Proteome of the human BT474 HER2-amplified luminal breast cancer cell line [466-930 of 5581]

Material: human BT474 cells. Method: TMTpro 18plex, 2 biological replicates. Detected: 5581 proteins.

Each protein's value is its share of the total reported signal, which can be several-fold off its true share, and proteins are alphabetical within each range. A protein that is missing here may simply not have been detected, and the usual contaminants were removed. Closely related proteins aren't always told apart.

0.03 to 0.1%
symbol	protein_id	description
ABAT	P80404	4-aminobutyrate aminotransferase, mitochondrial
ABCC3	O15438	ATP-binding cassette sub-family C member 3
ABCD3	P28288	ATP-binding cassette sub-family D member 3
ABCF2	Q9UG63	ATP-binding cassette sub-family F member 2
ACAD9	Q9H845	Complex I assembly factor ACAD9, mitochondrial
ACIN1	Q9UKV3	Apoptotic chromatin condensation inducer in the nucleus
ACOT9	Q9Y305	Acyl-coenzyme A thioesterase 9, mitochondrial
ACOX1	Q15067	Peroxisomal acyl-coenzyme A oxidase 1
ACSF3	Q4G176	Malonate--CoA ligase ACSF3, mitochondrial
ACTR2	P61160	Actin-related protein 2
ADH5	P11766	Alcohol dehydrogenase class-3
ADSS2	P30520	Adenylosuccinate synthetase isozyme 2
AGL	P35573	Glycogen debranching enzyme
AHCTF1	Q8WYP5	Protein ELYS
AHCY	P23526	Adenosylhomocysteinase
AHSA1	O95433	Activator of 90 kDa heat shock protein ATPase homolog 1
AIMP1	Q12904	Aminoacyl tRNA synthase complex-interacting multifunctional protein 1
AKR1A1	P14550	Aldo-keto reductase family 1 member A1
ANK3	Q12955	Ankyrin-3
ANKFY1	Q9P2R3	Rabankyrin-5
ANKHD1	Q8IWZ3	Ankyrin repeat and KH domain-containing protein 1
ANXA1	P04083	Annexin A1
ANXA4	P09525	Annexin A4
AP2A2	O94973	AP-2 complex subunit alpha-2
AP2B1	P63010	AP-2 complex subunit beta
AP2M1	Q96CW1	AP-2 complex subunit mu
APEH	P13798	Acylamino-acid-releasing enzyme
APEX1	P27695	DNA repair nuclease/redox regulator APEX1
AQR	O60306	RNA helicase aquarius
ARF6	P62330	ADP-ribosylation factor 6
ARFGAP3	Q9NP61	ADP-ribosylation factor GTPase-activating protein 3
ARFGEF1	Q9Y6D6	Brefeldin A-inhibited guanine nucleotide-exchange protein 1
ARFGEF3	Q5TH69	Brefeldin A-inhibited guanine nucleotide-exchange protein 3
ARHGAP35	Q9NRY4	Rho GTPase-activating protein 35
ARPC1A	Q92747	Actin-related protein 2/3 complex subunit 1A
ATAD2	Q6PL18	ATPase family AAA domain-containing protein 2
ATL3	Q6DD88	Atlastin-3
ATP2A2	P16615	Sarcoplasmic/endoplasmic reticulum calcium ATPase 2
ATP5F1C	P36542	ATP synthase F(1) complex subunit gamma, mitochondrial
ATP6V1C1	P21283	V-type proton ATPase subunit C 1
ATP8B1	O43520	Phospholipid-transporting ATPase IC
ATP9A	O75110	Probable phospholipid-transporting ATPase IIA
BAIAP2	Q9UQB8	BAR/IMD domain-containing adapter protein 2
BCAM	P50895	Basal cell adhesion molecule
BDH1	Q02338	D-beta-hydroxybutyrate dehydrogenase, mitochondrial
BIRC6	Q9NR09	Dual E2 ubiquitin-conjugating enzyme/E3 ubiquitin-protein ligase BIRC6
BLVRA	P53004	Biliverdin reductase A
BPNT2	Q9NX62	Golgi-resident adenosine 3',5'-bisphosphate 3'-phosphatase
BZW2	Q9Y6E2	eIF5-mimic protein 1
CAB39	Q9Y376	Calcium-binding protein 39
CANT1	Q8WVQ1	Soluble calcium-activated nucleotidase 1
CAP1	Q01518	Adenylyl cyclase-associated protein 1
CAPNS1	P04632	Calpain small subunit 1
CAPZA1	P52907	F-actin-capping protein subunit alpha-1
CCAR1	Q8IX12	Cell division cycle and apoptosis regulator protein 1
CCDC6	Q16204	Coiled-coil domain-containing protein 6
CDC42	P60953	Cell division control protein 42 homolog
CDC42BPB	Q9Y5S2	Serine/threonine-protein kinase MRCK beta
CHD4	Q14839	Chromodomain-helicase-DNA-binding protein 4
CKAP4	Q07065	Cytoskeleton-associated protein 4
CLASP1	Q7Z460	CLIP-associating protein 1
CLPX	O76031	ATP-dependent clpX-like chaperone, mitochondrial
CNDP2	Q96KP4	Cytosolic non-specific dipeptidase
COPS2	P61201	COP9 signalosome complex subunit 2
CORO1B	Q9BR76	Coronin-1B
CPD	O75976	Carboxypeptidase D
CPNE3	O75131	Copine-3
CPSF3	Q9UKF6	Cleavage and polyadenylation specificity factor subunit 3
CRNKL1	Q9BZJ0	Crooked neck-like protein 1
CSTF3	Q12996	Cleavage stimulation factor subunit 3
CTNNB1	P35222	Catenin beta-1
CTSD	P07339	Cathepsin D
CUL1	Q13616	Cullin-1
CUL3	Q13618	Cullin-3
CUL4A	Q13619	Cullin-4A
CUL4B	Q13620	Cullin-4B
CYCS	P99999	Cytochrome c
DARS2	Q6PI48	Aspartate--tRNA ligase, mitochondrial
DCTN1	Q14203	Dynactin subunit 1
DCTN2	Q13561	Dynactin subunit 2
DDX18	Q9NVP1	ATP-dependent RNA helicase DDX18
DDX24	Q9GZR7	ATP-dependent RNA helicase DDX24
DDX5	P17844	Probable ATP-dependent RNA helicase DDX5
DDX52	Q9Y2R4	Probable ATP-dependent RNA helicase DDX52
DEK	P35659	Protein DEK
DHTKD1	Q96HY7	2-oxoadipate dehydrogenase complex component E1
DHX29	Q7Z478	ATP-dependent RNA helicase DHX29
DHX30	Q7L2E3	ATP-dependent RNA helicase DHX30
DHX36	Q9H2U1	ATP-dependent DNA/RNA helicase DHX36
DLST	P36957	Dihydrolipoyllysine-residue succinyltransferase component of 2-oxoglutarate dehydrogenase complex, mitochondrial
DNAJB1	P25685	DnaJ homolog subfamily B member 1
DNPEP	Q9ULA0	Aspartyl aminopeptidase
DOP1B	Q9Y3R5	Protein DOP1B
ECHS1	P30084	Enoyl-CoA hydratase, mitochondrial
EEA1	Q15075	Early endosome antigen 1
EFHD1	Q9BUP0	EF-hand domain-containing protein D1
EHD1	Q9H4M9	EH domain-containing protein 1
EIF2A	Q9BY44	Eukaryotic translation initiation factor 2A
EIF2AK2	P19525	Interferon-induced, double-stranded RNA-activated protein kinase
EIF2S1	P05198	Eukaryotic translation initiation factor 2 subunit 1
EIF3CL	B5ME19	Eukaryotic translation initiation factor 3 subunit C-like protein
EIF3D	O15371	Eukaryotic translation initiation factor 3 subunit D
EIF3E	P60228	Eukaryotic translation initiation factor 3 subunit E
EIF4A3	P38919	Eukaryotic initiation factor 4A-III
ELAPOR1	Q6UXG2	Endosome/lysosome-associated apoptosis and autophagy regulator 1
ELP1	O95163	Elongator complex protein 1
EMC1	Q8N766	ER membrane protein complex subunit 1
ESYT2	A0FGR8	Extended synaptotagmin-2
EXOC4	Q96A65	Exocyst complex component 4
FADS2	O95864	Acyl-CoA 6-desaturase
FAM120A	Q9NZB2	Constitutive coactivator of PPAR-gamma-like protein 1
FDFT1	P37268	Squalene synthase
FECH	P22830	Ferrochelatase, mitochondrial
FLOT1	O75955	Flotillin-1
FLOT2	Q14254	Flotillin-2
GAK	O14976	Cyclin-G-associated kinase
GALK2	Q01415	N-acetylgalactosamine kinase
GAPVD1	Q14C86	GTPase-activating protein and VPS9 domain-containing protein 1
GARS1	P41250	Glycine--tRNA ligase
GBF1	Q92538	Golgi-specific brefeldin A-resistance guanine nucleotide exchange factor 1
GEMIN4	P57678	Gem-associated protein 4
GEMIN5	Q8TEQ6	Gem-associated protein 5
GET3	O43681	ATPase GET3
GGH	Q92820	Gamma-glutamyl hydrolase
GLOD4	Q9HC38	Glyoxalase domain-containing protein 4
GLUD1	P00367	Glutamate dehydrogenase 1, mitochondrial
GNA13	Q14344	Guanine nucleotide-binding protein subunit alpha-13
GNAS	Q5JWF2	Guanine nucleotide-binding protein G(s) subunit alpha isoforms XLas
GNL3	Q9BVP2	Guanine nucleotide-binding protein-like 3
GOLPH3	Q9H4A6	Golgi phosphoprotein 3
GOT1	P17174	Aspartate aminotransferase, cytoplasmic
GSPT1	P15170	Eukaryotic peptide chain release factor GTP-binding subunit ERF3A
GSR	P00390	Glutathione reductase, mitochondrial
GTF3C4	Q9UKN8	General transcription factor 3C polypeptide 4
GTPBP4	Q9BZE4	GTP-binding protein 4
GYS1	P13807	Glycogen [starch] synthase, muscle
H1-0	P07305	Histone H1.0
H1-10	Q92522	Histone H1.10
H1-3	P16402	Histone H1.3
HERC2	O95714	E3 ubiquitin-protein ligase HERC2
HERC4	Q5GLZ8	Probable E3 ubiquitin-protein ligase HERC4
HEXB	P07686	Beta-hexosaminidase subunit beta
HID1	Q8IV36	Protein HID1
HIP1R	O75146	Huntingtin-interacting protein 1-related protein
HMGN1	P05114	Non-histone chromosomal protein HMG-14
HNRNPA2B1	P22626	Heterogeneous nuclear ribonucleoproteins A2/B1
HNRNPA3	P51991	Heterogeneous nuclear ribonucleoprotein A3
HNRNPAB	Q99729	Heterogeneous nuclear ribonucleoprotein A/B
HNRNPDL	O14979	Heterogeneous nuclear ribonucleoprotein D-like
HNRNPF	P52597	Heterogeneous nuclear ribonucleoprotein F
HNRNPL	P14866	Heterogeneous nuclear ribonucleoprotein L
HNRNPR	O43390	Heterogeneous nuclear ribonucleoprotein R
HNRNPUL1	Q9BUJ2	Heterogeneous nuclear ribonucleoprotein U-like protein 1
HSD17B8	Q92506	(3R)-3-hydroxyacyl-CoA dehydrogenase
HSPA14	Q0VDF9	Heat shock 70 kDa protein 14
HSPB1	P04792	Heat shock protein beta-1
IDE	P14735	Insulin-degrading enzyme
IDH3B	O43837	Isocitrate dehydrogenase [NAD] subunit beta, mitochondrial
IGF2R	P11717	Cation-independent mannose-6-phosphate receptor
IMPDH2	P12268	Inosine-5'-monophosphate dehydrogenase 2
INPP4B	O15327	Inositol polyphosphate 4-phosphatase type II
IPO4	Q8TEX9	Importin-4
ITPA	Q9BY32	Inosine triphosphate pyrophosphatase
ITPR3	Q14573	Inositol 1,4,5-trisphosphate-gated calcium channel ITPR3
IVD	P26440	Isovaleryl-CoA dehydrogenase, mitochondrial
KDM2A	Q9Y2K7	Lysine-specific demethylase 2A
KHSRP	Q92945	Far upstream element-binding protein 2
KIF13B	Q9NQT8	Kinesin-like protein KIF13B
KNTC1	P50748	Kinetochore-associated protein 1
LARS1	Q9P2J5	Leucine--tRNA ligase, cytoplasmic
LGALS3	P17931	Galectin-3
LIMA1	Q9UHB6	LIM domain and actin-binding protein 1
LLGL2	Q6P1M3	LLGL scribble cell polarity complex component 2
LSS	P48449	Lanosterol synthase
MAGED2	Q9UNF1	Melanoma-associated antigen D2
MARS1	P56192	Methionine--tRNA ligase, cytoplasmic
MAVS	Q7Z434	Mitochondrial antiviral-signaling protein
MCCC1	Q96RQ3	Methylcrotonoyl-CoA carboxylase subunit alpha, mitochondrial
MCM3	P25205	DNA replication licensing factor MCM3
MCM6	Q14566	DNA replication licensing factor MCM6
MCM7	P33993	DNA replication licensing factor MCM7
MDH1	P40925	Malate dehydrogenase, cytoplasmic
ME2	P23368	NAD-dependent malic enzyme, mitochondrial
MED1	Q15648	Mediator of RNA polymerase II transcription subunit 1
MFN1	Q8IWA4	Mitofusin-1
MIF	P14174	Macrophage migration inhibitory factor
MKI67	P46013	Proliferation marker protein Ki-67
MMUT	P22033	Methylmalonyl-CoA mutase, mitochondrial
MON2	Q7Z3U7	Protein MON2 homolog
MORC2	Q9Y6X9	ATPase MORC2
MRE11	P49959	Double-strand break repair protein MRE11
MRPL11	Q9Y3B7	Large ribosomal subunit protein uL11m
MRPS27	Q92552	Small ribosomal subunit protein mS27
MRPS31	Q92665	Small ribosomal subunit protein mS31
MSH2	P43246	DNA mismatch repair protein Msh2
MSH6	P52701	DNA mismatch repair protein Msh6
MTREX	P42285	Exosome RNA helicase MTR4
MVD	P53602	Diphosphomevalonate decarboxylase
MVP	Q14764	Major vault protein
MYEF2	Q9P2K5	Myelin expression factor 2
MYH10	P35580	Myosin-10
MYO18A	Q92614	Unconventional myosin-XVIIIa
MYO5B	Q9ULV0	Unconventional myosin-Vb
NAA15	Q9BXJ9	N-alpha-acetyltransferase 15, NatA auxiliary subunit
NAPA	P54920	Alpha-soluble NSF attachment protein
NASP	P49321	Nuclear autoantigenic sperm protein
NAT10	Q9H0A0	RNA cytidine acetyltransferase
NBAS	A2RRP1	NBAS subunit of NRZ tethering complex
NCAPD2	Q15021	Condensin complex subunit 1
NCAPG	Q9BPX3	Condensin complex subunit 3
NCBP1	Q09161	Nuclear cap-binding protein subunit 1
NDUFS1	P28331	NADH-ubiquinone oxidoreductase 75 kDa subunit, mitochondrial
NDUFV1	P49821	NADH dehydrogenase [ubiquinone] flavoprotein 1, mitochondrial
NDUFV2	P19404	NADH dehydrogenase [ubiquinone] flavoprotein 2, mitochondrial
NEK9	Q8TD19	Serine/threonine-protein kinase Nek9
NHERF1	O14745	Na(+)/H(+) exchange regulatory cofactor NHE-RF1
NIBAN2	Q96TA1	Protein Niban 2
NIPSNAP1	Q9BPW8	Protein NipSnap homolog 1
NIPSNAP2	O75323	Protein NipSnap homolog 2
NLN	Q9BYT8	Neurolysin, mitochondrial
NME1	P15531	Nucleoside diphosphate kinase A
NOLC1	Q14978	Nucleolar and coiled-body phosphoprotein 1
NOP2	P46087	28S rRNA (cytosine(4447)-C(5))-methyltransferase
NOP56	O00567	Nucleolar protein 56
NOP58	Q9Y2X3	Nucleolar protein 58
NRDC	O43847	Nardilysin
NUDT16L1	Q9BRJ7	Tudor-interacting repair regulator protein
NUP133	Q8WUM0	Nuclear pore complex protein Nup133
NUP155	O75694	Nuclear pore complex protein Nup155
NUP160	Q12769	Nuclear pore complex protein Nup160
NUP210	Q8TEM1	Nuclear pore membrane glycoprotein 210
NUP98	P52948	Nuclear pore complex protein Nup98-Nup96
OGA	O60502	Protein O-GlcNAcase
OGT	O15294	UDP-N-acetylglucosamine--peptide N-acetylglucosaminyltransferase 110 kDa subunit
OSBP	P22059	Oxysterol-binding protein 1
PA2G4	Q9UQ80	Proliferation-associated protein 2G4
PABPC1	P11940	Polyadenylate-binding protein 1
PABPC4	Q13310	Polyadenylate-binding protein 4
PADI2	Q9Y2J8	Protein-arginine deiminase type-2
PAICS	P22234	Bifunctional phosphoribosylaminoimidazole carboxylase/phosphoribosylaminoimidazole succinocarboxamide synthetase
PAK2	Q13177	Serine/threonine-protein kinase PAK 2
PAPOLA	P51003	Poly(A) polymerase alpha
PARK7	Q99497	Parkinson disease protein 7
PBRM1	Q86U86	Protein polybromo-1
PC	P11498	Pyruvate carboxylase, mitochondrial
PCBP1	Q15365	Poly(rC)-binding protein 1
PCBP2	Q15366	Poly(rC)-binding protein 2
PCCB	P05166	Propionyl-CoA carboxylase beta chain, mitochondrial
PCYOX1	Q9UHG3	Prenylcysteine oxidase 1
PDHA1	P08559	Pyruvate dehydrogenase E1 component subunit alpha, somatic form, mitochondrial
PDHB	P11177	Pyruvate dehydrogenase E1 component subunit beta, mitochondrial
PFKL	P17858	ATP-dependent 6-phosphofructokinase, liver type
PGAM5	Q96HS1	Serine/threonine-protein phosphatase PGAM5, mitochondrial
PGM1	P36871	Phosphoglucomutase-1
PHB1	P35232	Prohibitin 1
PI4KA	P42356	Phosphatidylinositol 4-kinase alpha
PICALM	Q13492	Phosphatidylinositol-binding clathrin assembly protein
PIK3R4	Q99570	Phosphoinositide 3-kinase regulatory subunit 4
PMPCA	Q10713	Mitochondrial-processing peptidase subunit alpha
PNP	P00491	Purine nucleoside phosphorylase
PNPT1	Q8TCS8	Polyribonucleotide nucleotidyltransferase 1, mitochondrial
POLD1	P28340	DNA polymerase delta catalytic subunit
POR	P16435	NADPH--cytochrome P450 reductase
PPA1	Q15181	Inorganic pyrophosphatase
PPIB	P23284	Peptidyl-prolyl cis-trans isomerase B
PPID	Q08752	Peptidyl-prolyl cis-trans isomerase D
PPIF	P30405	Peptidyl-prolyl cis-trans isomerase F, mitochondrial
PPL	O60437	Periplakin
PPP2R1A	P30153	Serine/threonine-protein phosphatase 2A 65 kDa regulatory subunit A alpha isoform
PPP6R3	Q5H9R7	Serine/threonine-protein phosphatase 6 regulatory subunit 3
PREP	P48147	Prolyl endopeptidase
PRKAR1A	P10644	cAMP-dependent protein kinase type I-alpha regulatory subunit
PRMT1	Q99873	Protein arginine N-methyltransferase 1
PRRC2C	Q9Y520	Protein PRRC2C
PSMA1	P25786	Proteasome subunit alpha type-1
PSMA6	P60900	Proteasome subunit alpha type-6
PSMC3	P17980	26S proteasome regulatory subunit 6A
PSMD12	O00232	26S proteasome non-ATPase regulatory subunit 12
PSMD13	Q9UNM6	26S proteasome non-ATPase regulatory subunit 13
PSME2	Q9UL46	Proteasome activator complex subunit 2
PTCD3	Q96EY7	Small ribosomal subunit protein mS39
PTPRF	P10586	Receptor-type tyrosine-protein phosphatase F
PUF60	Q9UHX1	Poly(U)-binding-splicing factor PUF60
PUS7	Q96PZ0	Pseudouridylate synthase 7 homolog
PYCR1	P32322	Pyrroline-5-carboxylate reductase 1, mitochondrial
QARS1	P47897	Glutamine--tRNA ligase
RAB3GAP2	Q9H2M9	Rab3 GTPase-activating protein non-catalytic subunit
RAB6A	P20340	Ras-related protein Rab-6A
RB1	P06400	Retinoblastoma-associated protein
RBM25	P49756	RNA-binding protein 25
RBM28	Q9NW13	RNA-binding protein 28
RBMX	P38159	RNA-binding motif protein, X chromosome
RCC2	Q9P258	Protein RCC2
RECQL	P46063	ATP-dependent DNA helicase Q1
RIF1	Q5UIP0	Telomere-associated protein RIF1
RNH1	P13489	Ribonuclease inhibitor
RO60	P10155	RNA-binding protein RO60
RPL10A	P62906	Large ribosomal subunit protein uL1
RPL12	P30050	Large ribosomal subunit protein uL11
RPL18	Q07020	Large ribosomal subunit protein eL18
RPL24	P83731	Large ribosomal subunit protein eL24
RPL28	P46779	Large ribosomal subunit protein eL28
RPL3	P39023	Large ribosomal subunit protein uL3
RPL6	Q02878	Large ribosomal subunit protein eL6
RPL8	P62917	Large ribosomal subunit protein uL2
RPLP2	P05387	Large ribosomal subunit protein P2
RPS12	P25398	Small ribosomal subunit protein eS12
RPS13	P62277	Small ribosomal subunit protein uS15
RRM1	P23921	Ribonucleoside-diphosphate reductase large subunit
RRP12	Q5JTH9	RRP12-like protein
RSL1D1	O76021	Ribosomal L1 domain-containing protein 1
RTCB	Q9Y3I0	RNA-splicing ligase RtcB homolog
RUVBL1	Q9Y265	RuvB-like 1
RUVBL2	Q9Y230	RuvB-like 2
S100A11	P31949	Protein S100-A11
S100A14	Q9HCY8	Protein S100-A14
SARS1	P49591	Serine--tRNA ligase, cytoplasmic
SCYL1	Q96KG9	N-terminal kinase-like protein
SCYL2	Q6P3W7	SCY1-like protein 2
SEC23B	Q15437	Protein transport protein Sec23B
SELENBP1	Q13228	Methanethiol oxidase
SEPTIN2	Q15019	Septin-2
SERPINH1	P50454	Serpin H1
SET	Q01105	Protein SET
SF3A1	Q15459	Splicing factor 3A subunit 1
SF3A3	Q12874	Splicing factor 3A subunit 3
SFPQ	P23246	Splicing factor, proline- and glutamine-rich
SGPL1	O95470	Sphingosine-1-phosphate lyase 1
SH3BP4	Q9P0V3	SH3 domain-binding protein 4
SHMT2	P34897	Serine hydroxymethyltransferase, mitochondrial
SHTN1	A0MZ66	Shootin-1
SIN3A	Q96ST3	Paired amphipathic helix protein Sin3a
SKIC3	Q6PGP7	Superkiller complex protein 3
SLC25A1	P53007	Tricarboxylate transport protein, mitochondrial
SLC25A24	Q6NUK1	Mitochondrial adenyl nucleotide antiporter SLC25A24
SLC3A2	P08195	Amino acid transporter heavy chain SLC3A2
SLIRP	Q9GZT3	SRA stem-loop-interacting RNA-binding protein, mitochondrial
SLTM	Q9NWH9	SAFB-like transcription modulator
SMARCC2	Q8TAQ2	SWI/SNF complex subunit SMARCC2
SMC2	O95347	Structural maintenance of chromosomes protein 2
SMC4	Q9NTJ3	Structural maintenance of chromosomes protein 4
SMS	P52788	Spermine synthase
SMU1	Q2TAY7	WD40 repeat-containing protein SMU1
SPR	P35270	Sepiapterin reductase
SRP68	Q9UHB9	Signal recognition particle subunit SRP68
SRRM2	Q9UQ35	Serine/arginine repetitive matrix protein 2
SRSF1	Q07955	Serine/arginine-rich splicing factor 1
ST13	P50502	Hsc70-interacting protein
STAG2	Q8N3U4	Cohesin subunit SA-2
STAT1	P42224	Signal transducer and activator of transcription 1-alpha/beta
STRAP	Q9Y3F4	Serine-threonine kinase receptor-associated protein
SUB1	P53999	Activated RNA polymerase II transcriptional coactivator p15
SUCLA2	Q9P2R7	Succinate--CoA ligase [ADP-forming] subunit beta, mitochondrial
SUCLG1	P53597	Succinate--CoA ligase [ADP/GDP-forming] subunit alpha, mitochondrial
SUPT5H	O00267	Transcription elongation factor SPT5
SYNCRIP	O60506	Heterogeneous nuclear ribonucleoprotein Q
TBCD	Q9BTW9	Tubulin-specific chaperone D
TBCE	Q15813	Tubulin-specific chaperone E
TBRG4	Q969Z0	FAST kinase domain-containing protein 4
TCOF1	Q13428	Treacle protein
TJP2	Q9UDY2	Tight junction protein 2
TM7SF2	O76062	Delta(14)-sterol reductase TM7SF2
TM9SF3	Q9HD45	Transmembrane 9 superfamily member 3
TNPO1	Q92973	Transportin-1
TNPO2	O14787	Transportin-2
TOP1	P11387	DNA topoisomerase 1
TOP2A	P11388	DNA topoisomerase 2-alpha
TPP2	P29144	Tripeptidyl-peptidase 2
TPX2	Q9ULW0	Targeting protein for Xklp2
TRIM25	Q14258	E3 ubiquitin/ISG15 ligase TRIM25
TRNT1	Q96Q11	CCA tRNA nucleotidyltransferase 1, mitochondrial
TSG101	Q99816	Tumor susceptibility gene 101 protein
TUBA4A	P68366	Tubulin alpha-4A chain
TXNL1	O43396	Thioredoxin-like protein 1
U2AF2	P26368	Splicing factor U2AF 65 kDa subunit
UAP1L1	Q3KQV9	UDP-N-acetylhexosamine pyrophosphorylase-like protein 1
UBA2	Q9UBT2	SUMO-activating enzyme subunit 2
UBAP2L	Q14157	Ubiquitin-associated protein 2-like
UBR1	Q8IWV7	E3 ubiquitin-protein ligase UBR1
UBR5	O95071	E3 ubiquitin-protein ligase UBR5
UBTF	P17480	Nucleolar transcription factor 1
UMPS	P11172	Uridine 5'-monophosphate synthase
UNC45A	Q9H3U1	Protein unc-45 homolog A
UQCRC1	P31930	Cytochrome b-c1 complex subunit 1, mitochondrial
UQCRFS1	P47985	Cytochrome b-c1 complex subunit Rieske, mitochondrial
USP5	P45974	Ubiquitin carboxyl-terminal hydrolase 5
UTP20	O75691	Small subunit processome component 20 homolog
UTRN	P46939	Utrophin
VAPB	O95292	Vesicle-associated membrane protein-associated protein B/C
VDAC3	Q9Y277	Non-selective voltage-gated ion channel VDAC3
VPS53	Q5VIR6	Vacuolar protein sorting-associated protein 53 homolog
WASHC5	Q12768	WASH complex subunit 5
WDR75	Q8IWA0	WD repeat-containing protein 75
XPO7	Q9UIA9	Exportin-7
YWHAB	P31946	14-3-3 protein beta/alpha
YWHAE	P62258	14-3-3 protein epsilon
ZC3H11A	O75152	Zinc finger CCCH domain-containing protein 11A
ZFR	Q96KR1	Zinc finger RNA-binding protein

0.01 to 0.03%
gene_name	accession	protein_name
ABCF1	Q8NE71	ATP-binding cassette sub-family F member 1
ABHD11	Q8NFV4	sn-1-specific diacylglycerol lipase ABHD11
AFDN	P55196	Afadin
ATP13A1	Q9HD20	Endoplasmic reticulum transmembrane helix translocase
BMS1	Q14692	Ribosome biogenesis protein BMS1 homolog
BPHL	Q86WA6	Serine hydrolase BPHL
CDK5	Q00535	Cyclin-dependent kinase 5
CDKN2AIP	Q9NXV6	CDKN2A-interacting protein
CHD3	Q12873	Chromodomain-helicase-DNA-binding protein 3
CIP2A	Q8TCG1	Protein CIP2A
CRYBG1	Q9Y4K1	Beta/gamma crystallin domain-containing protein 1
DKC1	O60832	H/ACA ribonucleoprotein complex subunit DKC1
DRG1	Q9Y295	Developmentally-regulated GTP-binding protein 1
FAHD2A	Q96GK7	Oxaloacetate tautomerase FAHD2A, mitochondrial
GFUS	Q13630	GDP-L-fucose synthase
HACD3	Q9P035	Very-long-chain (3R)-3-hydroxyacyl-CoA dehydratase 3
HSD17B12	Q53GQ0	Very-long-chain 3-oxoacyl-CoA reductase
LAP3	P28838	Cytosol aminopeptidase
LARP1	Q6PKG0	La-related protein 1
LARP4	Q71RC2	La-related protein 4
LTA4H	P09960	Leukotriene A-4 hydrolase
MCMBP	Q9BTE3	Mini-chromosome maintenance complex-binding protein
MED24	O75448	Mediator of RNA polymerase II transcription subunit 24
MLEC	Q14165	Malectin
MOCS3	O95396	Adenylyltransferase and sulfurtransferase MOCS3
NADK2	Q4G0N4	NAD kinase 2, mitochondrial
NAXE	Q8NCW5	NAD(P)H-hydrate epimerase
NEMF	O60524	Ribosome quality control complex subunit NEMF
NIT2	Q9NQR4	Omega-amidase NIT2
NOC3L	Q8WTT2	Nucleolar complex protein 3 homolog
NOP9	Q86U38	Nucleolar protein 9
NUP214	P35658	Nuclear pore complex protein Nup214
OSBPL8	Q9BZF1	Oxysterol-binding protein-related protein 8
PACS1	Q6VY07	Phosphofurin acidic cluster sorting protein 1
PCID2	Q5JVF3	PCI domain-containing protein 2
PDCD6	O75340	Programmed cell death protein 6
PICK1	Q9NRD5	PRKCA-binding protein
PPP4R3A	Q6IN85	Serine/threonine-protein phosphatase 4 regulatory subunit 3A
PRP4K	Q13523	Serine/threonine-protein kinase PRP4 homolog
PRPF40A	O75400	Pre-mRNA-processing factor 40 homolog A
PTPN1	P18031	Tyrosine-protein phosphatase non-receptor type 1
RAB10	P61026	Ras-related protein Rab-10
RAP1GDS1	P52306	Rap1 GTPase-GDP dissociation stimulator 1
RBM34	P42696	RNA-binding protein 34
RPL38	P63173	Large ribosomal subunit protein eL38
RPL9	P32969	Large ribosomal subunit protein uL6
RPLP1	P05386	Large ribosomal subunit protein P1
RPS19	P39019	Small ribosomal subunit protein eS19
RPS23	P62266	Small ribosomal subunit protein uS12
RPS6KB1	P23443	Ribosomal protein S6 kinase beta-1
SACM1L	Q9NTJ5	Phosphatidylinositol-3-phosphatase SAC1
SEC24D	O94855	Protein transport protein Sec24D
SERPINB6	P35237	Serpin B6
SF1	Q15637	Splicing factor 1
SLK	Q9H2G2	STE20-like serine/threonine-protein kinase
SORD	Q00796	Sorbitol dehydrogenase
TCEA1	P23193	Transcription elongation factor A protein 1
THUMPD3	Q9BV44	tRNA (guanine(6)-N(2))-methyltransferase THUMP3
TIMM44	O43615	Mitochondrial import inner membrane translocase subunit TIM44
TJP1	Q07157	Tight junction protein 1
TMEM263	Q8WUH6	Transmembrane protein 263
TXNRD1	Q16881	Thioredoxin reductase 1, cytoplasmic
UFL1	O94874	E3 UFM1-protein ligase 1
UGP2	Q16851	UTP--glucose-1-phosphate uridylyltransferase
UQCRB	P14927	Cytochrome b-c1 complex subunit 7
URB2	Q14146	Unhealthy ribosome biogenesis protein 2 homolog
USP15	Q9Y4E8	Ubiquitin carboxyl-terminal hydrolase 15